## PBANKA_1133400 – elongation factor 1-alpha, Plasmodium berghei

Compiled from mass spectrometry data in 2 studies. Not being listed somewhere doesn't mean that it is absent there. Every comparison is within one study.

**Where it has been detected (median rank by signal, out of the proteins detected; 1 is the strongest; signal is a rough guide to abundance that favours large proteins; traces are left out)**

zygotes [no. 1 of 1200 (1 study)]
salivary gland (Anopheles gambiae with Plasmodium berghei) [no. 210 of 3000 (1 study)]

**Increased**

salivary glands of adult female Anopheles gambiae mosquitoes | Plasmodium berghei infection vs uninfected | 6.4x (n=3)